eEF1A lysine and N-terminal methyltransferase (Mettl13) in Rattus norvegicus

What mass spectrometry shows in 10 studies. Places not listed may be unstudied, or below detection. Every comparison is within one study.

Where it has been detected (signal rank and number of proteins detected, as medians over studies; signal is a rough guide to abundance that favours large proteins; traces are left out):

cerebellar white matter  rank 1800 of 4900 (1 study)
cerebellum molecular layer  rank 2300 of 5100 (1 study)
NR8383 cells  rank 2500 of 6000 (1 study)
PC12 cells  rank 2200 of 3900 (1 study)
frontal cortex  rank 2400 of 4800 (1 study)
spinal cord  rank 3100 of 6700 (2 studies, 1500 to 4700)
INS-1E cells  rank 4200 of 10000 (1 study)
trigeminal ganglion  rank 3000 of 4800 (1 study)
bone marrow mesenchymal stromal cells  rank 4900 of 7300 (1 study)

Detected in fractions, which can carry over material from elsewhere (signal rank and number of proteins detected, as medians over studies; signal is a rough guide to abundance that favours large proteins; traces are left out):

INS-1E cells, cytoplasm  rank 1900 of 6800 (1 study)

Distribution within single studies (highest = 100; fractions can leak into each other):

fractions of INS-1E cells: cytoplasm 100, whole 30, membranes 3, nucleus 2

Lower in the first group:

angiotumoroid (tumor cells plus microvascular fragments) vs tumor cell spheroid, in angiotumoroids of primary rat breast tumor cells co-cultured with adipose-derived microvascular fragments in low-attachment culture vs spheroids of primary rat breast tumor cells grown in low-attachment culture: 1.6× (n=4)
angiotumoroid (tumor cells plus microvascular fragments) vs microvascular fragment spheroid, in angiotumoroids of primary rat breast tumor cells co-cultured with adipose-derived microvascular fragments in low-attachment culture vs spheroids of rat adipose-derived microvascular fragments grown in low-attachment culture: 1.5× (n=4)

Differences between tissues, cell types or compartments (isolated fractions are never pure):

cytoplasm vs total lysate, in Rattus norvegicus INS-1E cells: 2.5× higher (n=3)
membrane fraction vs total lysate, in Rattus norvegicus INS-1E cells: 12× lower (n=3)
nucleus vs total lysate, in Rattus norvegicus INS-1E cells: 13× lower (n=3)